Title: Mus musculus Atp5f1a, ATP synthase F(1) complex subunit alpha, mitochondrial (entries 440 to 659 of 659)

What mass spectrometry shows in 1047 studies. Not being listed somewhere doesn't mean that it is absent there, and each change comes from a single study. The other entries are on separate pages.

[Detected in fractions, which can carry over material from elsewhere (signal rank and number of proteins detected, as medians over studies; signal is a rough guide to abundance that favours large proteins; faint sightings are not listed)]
- primary hepatocytes, culture medium	#24 of 2900 (1 study)
- RAW264.7 cells, phagosomes	#24 of 2800 (1 study)
- hippocampus, plaque penumbra 1	#9 of 360 (1 study)
- hepatic stellate cells, membranes	#30 of 3900 (1 study)
- skeletal muscle, integral membranes	#17 of 1100 (1 study)
- forebrain, integral membranes	#23 of 1900 (1 study)
- heart, integral membranes	#18 of 1100 (1 study)
- Engelbreth-Holm-Swarm sarcoma, extracellular matrix	#24 of 1600 (1 study)
- cortical neuron neurites, neurites	#41 of 4500 (1 study)
- brain, nucleus	#34 of 3100 (1 study)
- spleen, integral membranes	#31 of 2200 (1 study)
- kidney, nuclear extract	#56 of 7200 (1 study)
- primary myoblasts, cytoplasm	#41 of 3800 (1 study)
- 4T1 cells, big extracellular vesicles	#17 of 620 (1 study)
- skeletal muscle, myofibrillar fraction	#24 of 1100 (1 study)
- C2C12 cells, nucleus	#56 of 5800 (1 study)
- gonadal white adipocytes, culture medium	#63 of 6900 (1 study)
- urinary bladder, integral membranes	#33 of 1800 (1 study)
- embryonic stem cells, ribosome pellet	#21 of 730 (1 study)
- stem cells, chromatin	#51 of 4300 (1 study)
- iKras PDAC cells, OOPS organic phase	#41 of 2600 (1 study)
- lung, integral membranes	#38 of 2200 (1 study)
- adipocytes, extracellular vesicles	#35 of 1800 (1 study)
- bone marrow-derived dendritic cells, phagosomes	#40 of 2300 (1 study)
- retina outer nuclear layer, outer nuclear layer	#48 of 3200 (1 study)
- kidney, decellularized extracellular matrix	#9 of 110 (1 study)
- Neuro-2a cells, soluble fraction	#31 of 1300 (1 study)
- liver, nuclear extract	#75 of 6500 (1 study)
- kidney, integral membranes	#39 of 1700 (1 study)
- skeletal muscle, cytosol	#37 of 1500 (1 study)
- brain, myelin	#25 of 640 (5 studies, 16 to 61)
- skeletal muscle, insoluble fraction	#42 of 1800 (1 study)
- 3T3-L1 adipocytes, lipid droplets	#6 of 34 (1 study)
- sciatic nerve, myelin	#33 of 1000 (1 study)
- macrophages, ribosomes	#40 of 1400 (1 study)
- splenic dendritic cells, plasma membrane	#41 of 1400 (1 study)
- induced regulatory T cells, cell surface	#56 of 2400 (1 study)
- striatum, extracellular vesicles	#33 of 790 (1 study)
- intestine, integral membranes	#53 of 1900 (1 study)
- brown adipose tissue, mitochondria	#41 of 1100 (7 studies, 15 to 59)
- neocortex, polysomes	#55 of 2000 (1 study)
- cerebral cortex, cytosol	#120 of 8200 (1 study)
- tail tendon, soluble fraction	#66 of 2600 (1 study)
- hippocampus, senile plaques	#22 of 250 (1 study)
- triceps brachii muscle, myofibrillar fraction	#30 of 460 (1 study)
- triceps brachii muscle, soluble fraction	#40 of 720 (1 study)
- liver, nucleus	#79 of 2800 (1 study)
- embryonic stem cells, nuclear extract	#90 of 3200 (2 studies, 16 to 160)
- bone marrow-derived macrophages, phagosomes	#78 of 2100 (1 study)
- embryonic stem cells, cell surface	#55 of 1000 (1 study)
- lung, nuclear extract	#150 of 7400 (1 study)
- RAW264.7 cells, extracellular vesicles	#57 of 930 (1 study)
- testis, 80S ribosomes	#70 of 1400 (1 study)
- embryonic stem cells, cytosol	#110 of 3300 (1 study)
- pancreas, extracellular matrix-enriched fraction	#69 of 1200 (1 study)
- E0771 LM2 cells, plasma membrane	#120 of 3300 (1 study)
- brain microvessels, microvascular fragments	#200 of 9100 (1 study)
- lung, soluble fraction	#94 of 1900 (1 study)
- dental epithelium, cytoplasm	#63 of 790 (1 study)
- liver, extracellular matrix	#120 of 2800 (1 study)
- liver, post-nuclear supernatant	#140 of 3800 (1 study)
- Matrigel, extracellular matrix	#51 of 460 (1 study)
- embryonic fibroblasts, chromatin gradient fraction 2	#120 of 1900 (1 study)
- embryonic fibroblasts, chromatin gradient fraction 3	#88 of 990 (1 study)
- lung, insoluble fraction	#130 of 2000 (1 study)
- placenta, extracellular vesicles	#110 of 1200 (1 study)
- cortical neurons, membranes	#140 of 1900 (1 study)
- tail tendon, high salt/SDS extract	#110 of 1100 (1 study)
- embryonic stem cells, ribosome-associated proteins	#92 of 730 (1 study)
- pancreas, extracellular matrix	#49 of 200 (1 study)
- prostate dorsolateral lobe, extracellular matrix	#120 of 1200 (1 study)
- J774 macrophages, light membranes	#230 of 3100 (1 study)
- brain, peptide fraction (molecular weight cut-off filtrate)	#110 of 630 (1 study)
- heart, amyloid fibrils	#75 of 310 (1 study)
- pluripotent stem cells, chromatin	#320 of 5600 (1 study)
- embryonic fibroblasts, chromatin gradient fraction 4	#190 of 1900 (1 study)
- MH-S cells, extracellular vesicles	#310 of 4300 (1 study)
- B16-F10 cells, extracellular vesicles	#190 of 1500 (1 study)
- brain, pericentric heterochromatin	#260 of 2800 (1 study)
- embryonic stem cells, mitotic chromosomes	#280 of 3100 (1 study)
- embryonic tissues, ribosomes	#120 of 570 (1 study)
- 3T3-J2 fibroblasts, culture medium	#180 of 1100 (1 study)
- T-cell blasts, T-cell immunological synaptosomes	#310 of 3300 (1 study)
- blood plasma, extracellular vesicles	#190 of 1200 (2 studies, 120 to 270)
- embryonic stem cells, acid-extracted histones	#150 of 720 (2 studies, 24 to 280)
- liver, extracellular vesicles	#210 of 1400 (1 study)
- brain, RNA-bound proteins (XRNAX)	#150 of 670 (1 study)
- B16-F10 cells, protein aggregates	#220 of 1400 (1 study)
- Melan-a cells, culture medium	#180 of 850 (1 study)
- MC3T3-E1 cells, matrix vesicles	#250 of 1600 (1 study)
- epiblast stem cells, chromatin	#400 of 4000 (1 study)
- embryonic stem cells, nucleus	#430 of 4200 (3 studies, 65 to 470)
- Tm1 cells, culture medium	#200 of 940 (1 study)
- Neuro-2a cells, insoluble fraction	#190 of 800 (1 study)
- bone marrow-derived macrophages, extracellular vesicles	#200 of 830 (1 study)
- T-cell blasts, exosomes	#390 of 3100 (1 study)
- lung, extracellular vesicles	#370 of 2600 (1 study)
- early differentiated embryonic stem cells, chromatin	#480 of 4200 (1 study)
- pachytene/diplotene/diakinesis spermatocytes, chromatin	#340 of 2000 (1 study)
- cortical cultures, culture medium	#380 of 2500 (1 study)
- brain, extracellular vesicles	#420 of 2900 (2 studies, 360 to 470)
- 4T1 cells, extracellular vesicles	#280 of 1100 (1 study)
- dental epithelium, nucleus	#370 of 2000 (1 study)
- small intestine, extracellular vesicles	#250 of 900 (1 study)
- iKras PDAC cells, RNA-bound proteins (OOPS interface)	#400 of 2200 (1 study)
- reprogrammed hepatocytes, culture medium	#360 of 1700 (1 study)
- SCLC cells, extracellular vesicles	#420 of 2300 (1 study)
- cortical cultures, culture medium (Mus musculus with Human alphaherpesvirus 1)	#460 of 2600 (1 study)
- bone marrow neutrophils, neutrophil extracellular traps (Mus musculus with SFTS virus)	#600 of 4200 (1 study)
- brain endothelial cells, extracellular vesicles	#660 of 4900 (1 study)
- liver, pericentric heterochromatin	#440 of 2100 (1 study)
- B16-F1 cells, extracellular vesicles	#410 of 1500 (1 study)
- bone marrow neutrophils, neutrophil extracellular traps	#750 of 4600 (1 study)
- embryonic stem cells, chromatin	#1200 of 6100 (2 studies, 430 to 2000)
- bone marrow, cytoplasm	#1800 of 7300 (1 study)

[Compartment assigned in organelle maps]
- mitochondrion	cortical neurons, liver, E14TG2a cells, RAW264.7 cells

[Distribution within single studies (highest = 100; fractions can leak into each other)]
- heart mitochondria 100, liver mitochondria 39, kidney mitochondria 32, brown adipose tissue mitochondria 11
- blastocyst 100, morula 50, 4-cell embryo 42, 8-cell embryo 41, down to germinal vesicle oocytes 26
- right ventricle 100, left ventricle 90, right atrium 39, left atrium 37
- heart 100, kidney 59, liver 49, cerebellum 47, down to spleen 27
- intestinal smooth muscle 100, intestinal villus 68, intestinal crypt (Paneth cell-enriched) 38
- kidney 100, lung 36, thymus 11, spleen 10
- brain nucleus 100, liver nucleus 34, brain pericentric heterochromatin 9, liver pericentric heterochromatin 3
- heart 100, skeletal muscle 45, kidney 20, liver 19, down to spleen 4
- dorsal spinal cord 100, sciatic nerve 48, dorsal root ganglion 45, paw skin 36
- fractions of 4T1 cells: blebbisomes 100, 2800 g pellet 84, large extracellular vesicles 21, motile vesicles 17, down to small extracellular vesicles 1

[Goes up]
- blastocyst vs full-grown oocyte — blastocysts from C57BL/6J female x PWK/PhJ male mice, cultured in vitro from 8-cell embryos vs full-grown oocytes of C57BL/6J female mice — 1.7-fold (n=2)
- 4 weeks vs 1 week of age — brain of C57BL/6J mice — 2.7-fold (n=9)
- Zbed6 knockout vs wild type — C2C12 mouse myoblast cells — 1.6-fold
- DSS colitis day 80 vs healthy — decellularized extracellular matrix of colon from mice — 1.7-fold (n=5)
- CYLD-deficient vs wild-type, day 3 of reprogramming — mouse embryonic fibroblasts and early iPSC colonies during reprogramming with Yamanaka factors — 1.8-fold (n=3)
- CYLD-deficient vs wild-type, day 4 of reprogramming — mouse embryonic fibroblasts and early iPSC colonies during reprogramming with Yamanaka factors — 1.7-fold (n=3)
- COX10 knockout vs wild type — gastrocnemius muscle of adult male mice — 1.7-fold (n=3)
- day 4 neutrophils vs day 0 progenitors, control cells — neutrophils differentiated from mouse Hoxb8 cells for 4 days vs mouse Hoxb8 cell-derived progenitors, before differentiation — 1.7-fold (n=3)
- 4 weeks vs 1 week of age — kidney of C57BL/6J mice — 2.8-fold (n=10)
- 4 weeks vs 1 week of age — liver of C57BL/6J mice — 1.5-fold (n=10)
- 24 h 2D culture of primary hepatocytes vs whole liver — primary hepatocytes isolated from liver of adult male C57BL/6NTac mice and 2D-cultured vs liver of adult male C57BL/6NTac mice — 4-fold (n=8)
- cold (5 °C) vs thermoneutral (30 °C), 3 weeks — subcutaneous white adipose tissue of male C57BL/6J mice — 1.6-fold (n=5)

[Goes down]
- low-quality vs standard-quality feeder layer, medium at 6 h — conditioned medium of lethally irradiated mouse 3T3-J2 fibroblast feeder cells — 4.1-fold (n=3)
- low-quality vs standard-quality feeder layer, medium at 16 h — conditioned medium of lethally irradiated mouse 3T3-J2 fibroblast feeder cells — 1.6-fold (n=3)
- Lactobacillus reuteri lysate vs untreated, day 8 of differentiation — 3T3-L1 adipocytes differentiated in culture — 1.5-fold (n=4)
- trametinib plus nintedanib (3 days) vs untreated — secreted proteins in concentrated culture supernatant of mouse 9091 pancreatic cancer cells — 3.9-fold (n=3)
- Compound 27 Elovl1 inhibitor (7 days) vs vehicle — membrane fraction of bone marrow cells from INR leukemic mice co-cultured with bone marrow endothelial cells — 2.9-fold (n=3)
- aged vs postnatal day 25 — brain of mice — 3-fold (n=3)
- Cct8 knockout vs wild type, resting — naive CD4 T cells sorted from lymph nodes of mice — 1.5-fold (n=3)
- CD3/CD28 stimulation for 48 h vs not stimulated, Foxk1 knockout — CD8+ T cells from wild-type mice — 1.6-fold (n=4)
- DSS colitis day 10 vs healthy — decellularized extracellular matrix of colon from mice — 1.5-fold (n=5)
- wild-type C. rodentium-attached cells (6 dpi) vs uninfected — EpCAM+ colonic epithelial cells sorted from distal colon of C57BL/6 mice — 1.4-fold (n=3)
- Usp30 knockout vs wild type, IL-2 maintained — in vitro activated cytotoxic T lymphocytes from mouse, maintained in IL-2 — 4.4-fold (n=4)
- Usp30 knockout vs wild type, both restimulated with anti-CD3 for 4.5 h — in vitro activated cytotoxic T lymphocytes from mouse, maintained in IL-2 — 3.8-fold (n=4)
- Usp30 knockout vs wild type, both restimulated with anti-CD3 for 4.5 h plus cycloheximide — in vitro activated cytotoxic T lymphocytes from mouse, maintained in IL-2 — 4.7-fold (n=4)
- RAPIDASH eluate vs sucrose cushion pellet — ribosome-associated proteins enriched by RAPIDASH from mouse E14 embryonic stem cells vs ribosome-containing sucrose cushion pellet from mouse E14 embryonic stem cells — 1.9-fold (n=3)
- heterozygous Chchd10 mutant knock-in vs wild type — heart tissue of mice — 2.4-fold (n=4)
- Rbm20 R636Q knock-in vs wild type — NP-40 soluble fraction of left ventricles of 14-17 week old mice — 1.5-fold (n=6)
- Pam3CSK4 priming then transfected lipid IVa vs untreated — immortalized bone-marrow-derived macrophages from mice — 2.1-fold (n=3)
- high-fat diet-induced obesity vs chow-fed control — inguinal white adipose tissue of adult male C57BL/6J mice — 1.9-fold (n=5)
- differentiated enterocyte-like state (Wnt inhibition with IWP-2) vs crypt-like state (Wnt stimulation with CHIR99021) — culture medium of mini-gut organoids grown from mouse Lgr5+ intestinal stem cells — 1.9-fold (n=2)
- unilateral ureteral obstruction vs sham operation — kidney of adult mice — 3.2-fold (n=5)
- postnatal day 30 vs postnatal day 1, wild type — whole lenses of postnatal day 30 C57BL/6J mice vs whole lenses of postnatal day 1 C57BL/6J mice — 2-fold (n=3)
- DEN-induced tumor vs nontumor tissue of DEN-treated mice — mitochondria isolated from liver of adult C3H/HeJ mice — 1.6-fold (n=9)
- Apc/Smad4 intestinal cancer cachexia vs wild-type littermates, males — liver of C57BL/6N-background mice — 1.4-fold (n=2)
- SEKI melanoma xenograft cachexia vs tumour-free controls, females — liver of BALB/c nude mice — 1.4-fold (n=2)
- MC38 liver metastases vs intact liver — decellularized and ECM-enriched liver of C57BL/6 mice — 2-fold (n=4)
- hepatocyte Tsc1 knockout with RagA GTP vs wild type — livers of adult female mice after 24 h fasting — 1.4-fold (n=4)
- hepatocyte-specific Atg7 knockout vs control — cytoplasmic fraction of livers from 3-month-old C57BL/6 mice — 2-fold
- hepatocyte Atg7 knockout with p62 S351A vs control — cytoplasmic fraction of livers from 3-month-old C57BL/6 mice — 1.9-fold
- day 21 vs day 7 of osteogenic differentiation — matrix vesicles isolated from extracellular matrix of MC3T3-E1 mouse osteoblast cultures — 2.7-fold (n=3)
- lean-mouse adipocyte EVs (ultracentrifugation) vs vehicle — SILAC heavy-labelled mouse MIN6 insulinoma cells — 1.6-fold (n=4)
- BB94 vs DMSO — conditioned medium of cultured pancreatic cancer cells derived from KPCP mouse tumors — 1.5-fold (n=3)
- Mycobacterium abscessus infection vs uninfected — microvesicles isolated from culture medium of mouse RAW 264.7 macrophages — 1.8-fold (n=3)
- Pkp2 conditional knockout vs control — right ventricle of mice — 1.8-fold (n=5)

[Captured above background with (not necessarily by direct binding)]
- Twinkle-K320E-APEX2 vs empty vector — APEX2 proximity-labelling streptavidin pull-downs from mouse C2C12 myoblasts — 2.1-fold (n=3)
- doxycycline-induced V2 complementation vs no doxycycline — BiCAP GFP-trap pull-downs of FAM134B1-Venus fragment complexes from C2C12 myotubes — 2.8-fold (n=4)
- FAM134B1/FAM134B2 complex pull-down vs uninduced control — BiCAP GFP-trap pull-downs of FAM134B1-Venus fragment complexes from C2C12 myotubes — 3.9-fold (n=4)
- anti-14-3-3θ pull-down vs rabbit IgG pull-down in Cre control mice — anti-14-3-3θ pull-downs from cortex of 3-month-old mice vs rabbit IgG control pull-downs from cortex of 3-month-old mice — 3.5-fold (n=12)
- TBK1 pull-down vs GFP alone — affinity pull-downs from cultured mouse cells — 3-fold (n=8)
- TUBA4A pull-down vs GFP alone — affinity pull-downs from cultured mouse cells — 3.5-fold (n=8)
- alpha-adducin pull-down vs control IgG — co-immunoprecipitates from cultured mouse hippocampal neurons (DIV 20) — quantified only in adducin bait (n=2)
- BioID2-CLUH vs GFP-BioID2 — streptavidin pull-downs of biotinylated proteins from embryoid bodies derived from mouse E14 embryonic stem cells — 19-fold (n=3)
- BioID2-CLUH vs GFP-BioID2 — streptavidin pull-downs of biotinylated proteins from mouse E14 embryonic stem cells — 17-fold (n=3)
- let-7c pull-down vs negative control RNA pull-down — RNA pull-downs from mouse Neuro-2a cells — 2.8-fold (n=3)
- HA-FLAG-CCNF pull-down vs HA-FLAG-TBC1D7 pull-down — anti-HA pull-downs from mouse N2a cells stably expressing HA-FLAG-tagged proteins — 4.3-fold (n=3)
- FLAG-Trnp1 pull-down vs untagged Trnp1 control — anti-FLAG pull-downs from nuclear extracts of mouse P19 cells expressing Trnp1 — 2.7-fold (n=3)
- SSBP1 antibody vs PABPC1 antibody — antibody-guided proximity-labeling pull-downs from mouse RAW264.7 macrophage cells — 2.5-fold (n=3)
- 5' triphosphate ssRNA vs 5' hydroxyl ssRNA — nucleic acid affinity pull-downs from lysates of mouse RAW 264.7 macrophages — 3.7-fold (n=4)
- FLAG knock-in pull-down vs control pull-down — anti-FLAG pull-downs from testis of adult mice — 49-fold (n=2)

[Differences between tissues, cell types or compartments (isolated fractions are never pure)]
- big EVs vs small EVs — Mus musculus 4T1 cells — quantified only in big EVs (n=3)
- MoVes vs small EVs — extracellular vesicles from mouse 4T1 breast cancer cells — 27-fold higher (n=3)
- MDVs vs parental mitochondria, PINK1 knockout — Mus musculus brain — 1.9-fold higher (n=3)
- pericentric heterochromatin vs whole nuclei, brain — Mus musculus brain — 6.4-fold lower (n=3)
- dorsal spinal cord vs dorsal root ganglia — Mus musculus — 2.1-fold higher (n=6)
- heart vs brown adipose tissue — Mus musculus mitochondria — 9.6-fold higher (n=5)
- heart vs skeletal muscle — Mus musculus — 2.2-fold higher (n=4)
- crypt region (Paneth cell-enriched) vs villi — laser-capture microdissected regions of mouse small intestine — 1.8-fold lower (n=3)
- crypt region (Paneth cell-enriched) vs smooth muscle — laser-capture microdissected regions of mouse small intestine — 2.5-fold lower (n=3)
- kidney vs brain — Mus musculus — 1.4-fold higher (n=2)
- kidney vs liver, ZT7 — Mus musculus nuclear extract — 2.6-fold higher (n=3)
- abscess vs cortex, 4 days post infection — Mus musculus — 3.1-fold lower (n=3)
- abscess vs cortex, 10 days post infection — Mus musculus — 5.6-fold lower (n=2)
- left atrium vs left ventricle — heart tissue of mice — 2.4-fold lower (n=3)
- liver vs heart — Mus musculus mitochondria — 2.5-fold lower (n=5)
- pericentric heterochromatin vs whole nuclei, liver — Mus musculus liver — 12-fold lower (n=3)
- lung vs kidney — Mus musculus — 3.2-fold lower (n=3)
- lung vs liver, ZT7 — Mus musculus nuclear extract — 1.7-fold higher (n=3)
- lung vs liver, ZT10 — Mus musculus nuclear extract — 3-fold lower (n=3)
- outer nuclear layer vs photoreceptor segments, in control mice — Mus musculus — 7.7-fold lower (n=6)
- right atrium vs right ventricle — heart tissue of mice — 2.6-fold lower (n=3)
- type IIb vs type I fibers — myosin-heavy-chain-immunolabeled, laser-microdissected skeletal muscle fibers from soleus and tibialis anterior of wild-type mice — 1.7-fold lower (n=15)
- type IIx vs type IIb fibers — myosin-heavy-chain-immunolabeled, laser-microdissected skeletal muscle fibers from soleus and tibialis anterior of wild-type mice — 1.5-fold higher (n=13)
- epithelial cell-enriched fraction vs whole jejunum tissue — Mus musculus — 1.6-fold higher (n=9)
- TIS vs parental cell lysate — Mus musculus T-cell blasts — 3.6-fold lower (n=3)
- exosomes vs parental cell lysate — Mus musculus T-cell blasts — 3.1-fold lower (n=3)
- TIS vs parental cell lysate — Mus musculus T-cell blasts — 2.1-fold lower (n=3)
- exosomes vs parental cell lysate — Mus musculus T-cell blasts — 8.3-fold lower (n=3)

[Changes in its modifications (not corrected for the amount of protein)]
- K230 lactylation (Q03265): controlled cortical impact vs sham — cortex of mice — 10-fold lower (n=5)
- S521 phosphorylation (Q03265): dexamethasone vs untreated, both unstimulated — mouse 3T3-L1 adipocytes differentiated in culture — 1.8-fold higher (n=4)
- S528 phosphorylation (Q03265): chronic insulin vs untreated, both insulin-stimulated — mouse 3T3-L1 adipocytes differentiated in culture — 2.6-fold lower (n=4)
- S528 phosphorylation (Q03265): long-acting glucagon analogue vs vehicle, chow diet — liver of mice — 2.6-fold higher (n=4)
- S53 phosphorylation (Q03265): dexamethasone vs untreated, both unstimulated — mouse 3T3-L1 adipocytes differentiated in culture — 4.8-fold higher (n=4)
- S76 phosphorylation (Q03265): long-acting glucagon analogue vs vehicle, chow diet — liver of mice — 2.3-fold higher (n=4)